Cystathionine beta-synthase (Cbs) in Mus musculus

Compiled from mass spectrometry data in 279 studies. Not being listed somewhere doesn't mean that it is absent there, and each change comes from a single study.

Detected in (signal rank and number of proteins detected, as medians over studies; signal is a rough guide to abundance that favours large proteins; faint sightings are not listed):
• pancreas [no. 180 of 2700 (5 studies, 170 to 250)]
• intestinal crypts [no. 240 of 4100 (1 study)]
• reprogrammed hepatocytes [no. 250 of 3800 (1 study)]
• liver [no. 430 of 4300 (99 studies, middle half 310 to 600)]
• pancreatic epithelial cells [no. 620 of 5400 (1 study)]
• sperm [no. 600 of 4200 (3 studies, 590 to 1000)]
• subcutaneous adipose tissue [no. 1000 of 8700 (1 study)]
• pancreatic islets [no. 1100 of 5700 (6 studies, 570 to 1900)]
• visceral adipose tissue [no. 1400 of 8700 (1 study)]
• primary hepatocytes [no. 1000 of 4900 (2 studies, 620 to 1400)]
• kidney [no. 1100 of 4800 (24 studies, middle half 860 to 1300)]
• proximal colon [no. 1200 of 5900 (1 study)]
• large intestine [no. 1400 of 7300 (1 study)]
• kidney cortex [no. 680 of 1700 (1 study)]
• MIN6 cells [no. 1300 of 5600 (2 studies, 740 to 1800)]
• cecum [no. 1200 of 4200 (1 study)]
• hepatocytes [no. 1400 of 5300 (4 studies, 520 to 2000)]
• colon crypt stem cells [no. 760 of 1600 (1 study)]
• colon [no. 1200 of 3900 (9 studies, middle half 1200 to 1900)]
• astrocytes [no. 1600 of 6200 (1 study)]
• urine [no. 960 of 2000 (1 study)]
• colon secretory progenitor cells [no. 740 of 1100 (1 study)]
• kidney tubules [no. 1700 of 6100 (2 studies, 1700 to 1800)]
• cerebellum [no. 1700 of 5700 (8 studies, middle half 1500 to 2200)]
• colon absorptive progenitor cells [no. 930 of 1600 (1 study)]
• distal colon [no. 1800 of 6000 (1 study)]
• cortex [no. 1900 of 6700 (1 study)]
• forebrain [no. 2200 of 7600 (1 study)]
• colon (Mus musculus with Citrobacter rodentium) [no. 1700 of 4700 (1 study)]
• midbrain [no. 1800 of 5100 (1 study)]
• hippocampal slice culture [no. 1100 of 1800 (1 study)]
• blastocyst [no. 1600 of 4200 (1 study)]
• ovary [no. 2300 of 6900 (2 studies, 1800 to 2900)]
• brain endothelial cells [no. 2400 of 7200 (1 study)]
• cerebral cortex [no. 2300 of 6500 (10 studies, middle half 2100 to 2900)]
• cortical cultures (Mus musculus with Human alphaherpesvirus 1) [no. 1900 of 4100 (1 study)]
• intestinal epithelial cells [no. 2600 of 7300 (1 study)]
• cortical cultures [no. 2100 of 4200 (1 study)]
• glomerulus [no. 2800 of 7400 (2 studies, 2000 to 3600)]
• hippocampus [no. 2400 of 5100 (26 studies, middle half 1900 to 3100)]
• thalamus [no. 3200 of 8800 (1 study)]
• intestine [no. 2300 of 4500 (3 studies, 1900 to 2900)]
• embryonic stem cells [no. 2600 of 5700 (9 studies, middle half 2300 to 3300)]
• brain [no. 2700 of 5800 (31 studies, middle half 2200 to 3100)]
• hypothalamus [no. 2800 of 6200 (4 studies, 2000 to 3100)]
• colon epithelial cells [no. 2700 of 5800 (4 studies, 1700 to 3200)]
• nucleus accumbens [no. 2600 of 5400 (1 study)]
• dentate gyrus [no. 2300 of 3800 (2 studies, 1800 to 2800)]
• gastruloids [no. 2800 of 5500 (1 study)]
• corpus callosum [no. 2700 of 5100 (2 studies, 2400 to 3000)]
• spinal cord stem cell cultures [no. 2800 of 4900 (1 study)]
• cortical GFP-negative cells [no. 2800 of 4700 (1 study)]
• prefrontal cortex [no. 3100 of 5100 (3 studies, 2200 to 3100)]
• cortical neurons [no. 3100 of 5100 (2 studies, 1600 to 4600)]
• striatum [no. 3500 of 6500 (5 studies, 2200 to 4500)]
• frontal cortex [no. 3300 of 5400 (2 studies, 2500 to 4100)]
• olfactory bulb [no. 3300 of 5200 (2 studies, 2400 to 4100)]
• embryo [no. 3500 of 5700 (1 study)]
• NSC-34 cells [no. 3800 of 6300 (1 study)]
• hippocampal neurons [no. 4100 of 7300 (2 studies, 3900 to 4300)]
• embryonic fibroblasts [no. 4700 of 8800 (1 study)]
• colon epithelium (Mus musculus with Citrobacter rodentium) [no. 4200 of 6300 (1 study)]
• cortical astrocytes [no. 4300 of 6500 (1 study)]
• stomach [no. 4800 of 8000 (2 studies, 4000 to 5500)]
• CGR8 cells [no. 4200 of 6000 (1 study)]
• pluripotent stem cells [no. 4600 of 7000 (1 study)]

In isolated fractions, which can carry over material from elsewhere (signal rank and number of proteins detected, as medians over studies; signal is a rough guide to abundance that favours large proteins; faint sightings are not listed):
• liver, post-nuclear supernatant [no. 130 of 3800 (1 study)]
• liver, extracellular vesicles [no. 130 of 1400 (1 study)]
• liver, cytoplasm [no. 330 of 6600 (1 study)]
• primary hepatocytes, culture medium [no. 320 of 2900 (1 study)]
• liver, membranes [no. 420 of 3500 (1 study)]
• reprogrammed hepatocytes, culture medium [no. 390 of 1700 (1 study)]
• liver, nuclear extract [no. 1600 of 6500 (1 study)]
• hippocampus, cytosol [no. 2300 of 7800 (1 study)]

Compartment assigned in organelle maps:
• cytoplasm [liver]

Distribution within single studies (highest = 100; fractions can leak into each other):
• liver 100, kidney 65, brain 24
• liver 100, kidney 40, brain 16
• liver 100, kidney 95, large intestine 66, brain 23, down to stomach 8

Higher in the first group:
• Pex2 knockout vs control — cerebellum of 10-day-old mice — 1.5x (n=5)
• epiblast-like cells (48 h differentiation) vs naive embryonic stem cells, both wild type — epiblast-like cells differentiated for 48 h from mouse J1 embryonic stem cells vs naive mouse J1 embryonic stem cells cultured in 2i/LIF — 2.1x (n=3)
• 4 weeks vs 1 week of age — kidney of C57BL/6J mice — 2x (n=10)
• NRF1 knockout vs control — liver of adult C57BL/6 mice — 1.7x (n=12)
• 4 weeks vs 1 week of age — liver of C57BL/6J mice — 2x (n=10)
• p62 T352A knock-in vs p62 wild type, both with hepatocyte Atg7 knockout — cytoplasmic fraction of livers from 3-month-old C57BL/6 mice — 2.3x
• long-acting glucagon analogue vs vehicle, chow diet — liver of mice — 2.5x (n=4)
• HCC recurrence vs no recurrence — distant normal liver tissue of mice with hepatocellular carcinoma — 1.8x (n=7)
• tirapazamine-resistant subline (kept in 5 µM tirapazamine) vs parental line — mouse MH22a hepatoma cells — 2.6x (n=3)
• hormone pellet (8 weeks) vs untreated — prostate tissue of mice — 4.7x (n=7)

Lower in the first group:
• treated vs untreated — distal colon of mice — 1.8x (n=8)
• 48 h of epiblast-like cell induction vs untreated — mouse embryonic stem cells (E14TG2a) differentiated towards epiblast-like cells — 1.7x (n=4)
• 72 h of epiblast-like cell induction vs untreated — mouse embryonic stem cells (E14TG2a) differentiated towards epiblast-like cells — 1.8x (n=4)
• epiblast-like stem cells (72 h) vs 2iL ground state — mouse E14Tg2a embryonic stem cells — 1.9x (n=3)
• catalytic-mutant LSD1 (A540E/K662A) rescue vs Lsd1 knockout — mouse CCE embryonic stem cells — 1.3x (n=4)
• 96 h vs 0 h — mouse embryonic stem cell-derived gastruloids — 3x (n=3)
• 120 h vs 0 h — mouse embryonic stem cell-derived gastruloids — 2x (n=3)
• unilateral ureteral obstruction vs sham operation — kidney of adult mice — 130x (n=5)
• ischemia-reperfusion injury vs sham, both on control diet — kidney of male mice — 1.5x (n=3)
• DEN-induced tumor vs nontumor tissue of DEN-treated mice — mitochondria isolated from liver of adult C3H/HeJ mice — 2.2x (n=9)
• hepatocyte-specific HyD-LIR-Venus expression (Alb-Cre) vs HyD-LIR flox/flox control without Cre — livers of 5-week-old HyD-LIR flox/flox mice — 2.6x
• CDAHFD vs regular chow — liver of mice — 2.8x (n=6)
• advanced NASH (fibrotic) vs normal — liver of mice — 1.6x (n=8)
• polypharmacy vs untreated control — liver of aged male C57BL/6J mice — 1.6x (n=8)
• hepatocyte-specific Atg7 knockout vs control — cytoplasmic fraction of livers from 3-month-old C57BL/6 mice — 2.5x
• hepatocyte Atg7 knockout with p62 S351A vs control — cytoplasmic fraction of livers from 3-month-old C57BL/6 mice — 1.9x
• beta-cell Atg7 knockout vs littermate control — islets of Langerhans from young adult mice — 1.4x (n=3)
• treated vs untreated — proximal colon of mice — 1.8x (n=8)

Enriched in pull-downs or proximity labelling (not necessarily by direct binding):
• anti-ESRRB IP vs control antibody IP, asynchronous cells — control-antibody and anti-ESRRB chromatin immunoprecipitates from crosslinked mouse E14 embryonic stem cells — quantified only in Asyn ESRRB IP (n=3)
• BMAL1 pull-down vs IgG, nucleoplasmic fraction at ZT8 — pull-downs from nucleoplasmic fractions of livers of wild-type mice vs pull-downs from pooled nucleoplasmic and nucleolar fractions of livers of wild-type mice — quantified only in BMAL1 NP ZT8 (n=4)
• BMAL1 pull-down vs IgG, nucleoplasmic fraction at ZT20 — pull-downs from nucleoplasmic fractions of livers of wild-type mice vs pull-downs from pooled nucleoplasmic and nucleolar fractions of livers of wild-type mice — quantified only in BMAL1 NP ZT20 (n=4)

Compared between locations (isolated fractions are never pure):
• brain capillary fraction vs whole brain lysate — Mus musculus — quantified only in whole brain (n=4)
• cerebellum vs frontal cortex — Mus musculus — 1.8x higher (n=8)
• distal vs proximal colon epithelium — Mus musculus — 3.6x lower (n=4)
• dorsal spinal cord vs dorsal root ganglia — Mus musculus — quantified only in Spinal cord (n=6)
• kidney vs brain — Mus musculus — 2.6x higher (n=2)
• kidney vs brain — Mus musculus — 2.4x higher (n=2)
• kidney vs liver, ZT4 — Mus musculus nuclear extract — 2.8x lower (n=3)
• kidney vs liver, ZT7 — Mus musculus nuclear extract — 1.6x lower (n=3)
• kidney vs liver, ZT10 — Mus musculus nuclear extract — 5.2x lower (n=3)
• lobule layer 8 vs lobule layer 1 — hepatocytes sorted by CD73 and E-cadherin from mouse liver — 2.3x higher (n=5)
• liver vs brain — Mus musculus — 4.1x higher (n=2)
• liver vs brain — Mus musculus — 6.1x higher (n=2)
• lung vs liver — Mus musculus membranes — quantified only in Liver untreated (n=3)
• lung vs liver, ZT10 — Mus musculus nuclear extract — quantified only in Liver ZT10 (n=3)

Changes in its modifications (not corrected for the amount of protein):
• T45 phosphorylation (Q91WT9): long-acting glucagon analogue vs vehicle, chow diet — liver of mice — 1.9x higher (n=4)